# Proteins captured by a cysteine-reactive pyridoxal probe P1 (10 µM) in living Staphylococcus aureus USA300

Pyridoxal kinases produce the cofactor pyridoxal phosphate, and in S. aureus a lid cysteine forms a hemithioacetal with pyridoxal during catalysis. The probe is a pyridoxal analogue with an electrophilic trap instead of the aldehyde and an alkyne handle. S. aureus cells were incubated with the probe or with DMSO, then lysed, clicked to biotin-azide and enriched on avidin beads.

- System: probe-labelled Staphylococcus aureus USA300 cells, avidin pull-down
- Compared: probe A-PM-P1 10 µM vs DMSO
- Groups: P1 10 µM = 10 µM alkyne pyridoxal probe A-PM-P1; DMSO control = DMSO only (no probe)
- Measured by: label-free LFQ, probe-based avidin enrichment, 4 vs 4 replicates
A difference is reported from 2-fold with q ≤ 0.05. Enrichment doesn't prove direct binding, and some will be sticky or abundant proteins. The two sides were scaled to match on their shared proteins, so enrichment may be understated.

Of 729 proteins tested, 4 were enriched.

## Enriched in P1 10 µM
Staphopain A (SAUSA300_1890): 20-fold, 4/4 agree, q=1e-06; Secretory antigen SsaA (ssaA): 3.2-fold, 4/4 agree, q=0.0005; Thioredoxin family protein (SAUSA300_1909): 3.1-fold, 4/4 agree, q=0.0001; pyridoxal kinase (thiD): 2.9-fold, 4/4 agree, q=0.0003.

The values show enrichment over a no-probe pull-down. Staphopain A, a secreted cysteine protease, is the strongest hit, which fits its reactive active-site cysteine. The pyridoxal kinase ThiD is also captured.